# Phosphoglucomutase___(1 of 1) PTHR22573//PTHR22573:SF2 - PHOSPHOHEXOMUTASE FAMILY MEMBER // PHOSPHOGLUCOMUTASE (GPM1) in Chlamydomonas reinhardtii

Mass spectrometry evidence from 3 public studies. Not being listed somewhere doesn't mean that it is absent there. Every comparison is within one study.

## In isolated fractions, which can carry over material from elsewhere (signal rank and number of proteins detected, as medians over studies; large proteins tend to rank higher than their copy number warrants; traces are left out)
- cilia  no. 110 of 940 (1 study)

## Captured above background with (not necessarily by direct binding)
- HA-tagged uL5 pull-down (chloramphenicol) vs untagged control pull-down — anti-HA pull-downs from Chlamydomonas reinhardtii cells — 7.2-fold (n=3)

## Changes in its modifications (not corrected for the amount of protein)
- S156 phosphorylation (CHLRE_06g278210v5): high light for 24 h vs normal light — Chlamydomonas reinhardtii cells grown photoautotrophically in TP medium (strains CC-124, CC-125 and CC-4375 IFT46::YFP) — 2.7-fold lower (n=12)
- S158 phosphorylation (CHLRE_06g278210v5): high light for 24 h vs normal light — Chlamydomonas reinhardtii cells grown photoautotrophically in TP medium (strains CC-124, CC-125 and CC-4375 IFT46::YFP) — 2-fold lower (n=12)